DG 14:0_18:1

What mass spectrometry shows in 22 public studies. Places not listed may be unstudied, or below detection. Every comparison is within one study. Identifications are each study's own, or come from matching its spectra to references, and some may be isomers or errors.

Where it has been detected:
- blood plasma (Homo sapiens) — 5 studies
- liver (Mus musculus) — 2 studies
- tongue (Homo sapiens) — 1 study
- blood serum (Homo sapiens) — 1 study
- adipose stem cells (Homo sapiens) — 1 study
- stool (Homo sapiens) — 1 study
- umbilical cord blood plasma (Homo sapiens) — 1 study
- HCT116 spheroids (Homo sapiens) — 1 study
- HT-29 spheroids (Homo sapiens) — 1 study
- U2OS cells (Homo sapiens) — 1 study
- MCF-7 cells (Homo sapiens) — 1 study
- T-47D cells (Homo sapiens) — 1 study
- A549 cells (Homo sapiens) — 1 study
- C2C12 cells (Mus musculus) — 1 study
- brown adipose tissue (Mus musculus) — 1 study
- feces (Mus musculus) — 1 study
- bone marrow-derived macrophages (Mus musculus) — 1 study
- liver tumor (Mus musculus) — 1 study
- retina (Mus musculus) — 1 study
- lung (Mus musculus) — 1 study
- lung (Mus musculus with Mycobacterium tuberculosis) — 1 study
- white adipose tissue (Myotis lucifugus) — 1 study

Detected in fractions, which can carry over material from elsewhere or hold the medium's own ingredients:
- SH-SY5Y cells, endolysosomes (Homo sapiens) — 1 study

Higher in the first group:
- bone marrow-derived macrophages from male C57BL/6J mice; acetylated LDL preload vs untreated: 2.7-fold (n=4)
- bone marrow-derived macrophages from male C57BL/6J mice; TLR2 ligand (48 h) vs untreated: 3.8-fold (n=4)
- bone marrow-derived macrophages from male C57BL/6J mice; TLR3 ligand (48 h) vs untreated: 4.7-fold (n=4)
- bone marrow-derived macrophages from male C57BL/6J mice; TLR4 ligand (48 h) vs untreated: 8-fold (n=4); this study has 4 more such comparisons
- bone marrow-derived macrophages differentiated in culture from C57BL/6J mice; TLR7 ligand (24 h) vs untreated: 1.9-fold (n=4)
- bone marrow-derived macrophages differentiated in culture from C57BL/6J mice; TLR9 ligand (24 h) vs untreated: 1.9-fold (n=4)
- bone marrow-derived macrophages differentiated in culture from C57BL/6J mice; TLR2 ligand (48 h) vs untreated: 2.6-fold (n=4)
- bone marrow-derived macrophages differentiated in culture from C57BL/6J mice; TLR3 ligand (48 h) vs untreated: 1.5-fold (n=4); this study has 3 more such comparisons
- bone marrow-derived macrophages from C57BL/6J mice; TLR2 ligand (48 h) vs untreated, wild type: 2.7-fold (n=4)
- bone marrow-derived macrophages from C57BL/6J mice; TLR3 ligand (48 h) vs untreated, wild type: 2.2-fold (n=3)
- bone marrow-derived macrophages from C57BL/6J mice; TLR4 ligand (48 h) vs untreated, wild type: 1.8-fold (n=4)
- bone marrow-derived macrophages from C57BL/6J mice; TLR2 ligand (48 h) vs untreated, TRIF knockout: 2-fold (n=4)
- bone marrow-derived macrophages from C57BL/6J mice; TLR4 ligand (48 h) vs untreated, TRIF knockout: 1.8-fold (n=3)
- bone marrow-derived macrophages from C57BL/6J mice; TLR2 ligand (48 h) vs untreated: 3.6-fold (n=4)
- bone marrow-derived macrophages from C57BL/6J mice; TLR3 ligand (48 h) vs untreated: 2.2-fold (n=4)
- bone marrow-derived macrophages from C57BL/6J mice; TLR4 ligand (48 h) vs untreated: 3.1-fold (n=4)
- bone marrow-derived macrophages from C57BL/6J mice; TLR7 ligand (48 h) vs untreated: 5.4-fold (n=4); this study has 2 more such comparisons
- bone marrow-derived macrophages from C57BL/6J mice, wild-type; TLR4 ligand vs untreated: 3.2-fold (n=4)
- bone marrow-derived macrophages from C57BL/6J mice, wild-type; TLR4 ligand plus interferon-gamma vs untreated: 1.6-fold (n=4)
- bone marrow-derived macrophages from C57BL/6J mice, IFNAR knockout; interferon-gamma vs untreated, in IFNAR knockout cells: 1.9-fold (n=4)
- bone marrow-derived macrophages from C57BL/6J mice, IFNAR knockout; TLR4 ligand vs untreated, in IFNAR knockout cells: 4.1-fold (n=4)
- bone marrow-derived macrophages from C57BL/6J mice, IFNAR knockout; TLR4 ligand plus interferon-gamma vs untreated, in IFNAR knockout cells: 2.7-fold (n=4)
- liver of adult male mice; chronic 10% CCl4 vs olive oil control: 1.8-fold (n=6)

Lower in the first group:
- human A549 lung cancer cells with doxycycline-inducible NRF2 shRNA and rescue construct; NRF2 Neh4,5 mutant vs luciferase construct, both with doxycycline: 1.5-fold (n=4)
- human T-47D breast cancer cells; giredestrant (1 nM, 7 days) vs DMSO: 1.7-fold (n=4)
- human T-47D breast cancer cells; palbociclib (200 nM, 7 days) vs DMSO: 1.6-fold (n=4)
- human T-47D breast cancer cells; giredestrant plus palbociclib (7 days) vs DMSO: 2.5-fold (n=4)
- human U2OS osteosarcoma cells expressing Dmr-PERK; dimerizer (24 h) vs untreated: 1.6-fold (n=3)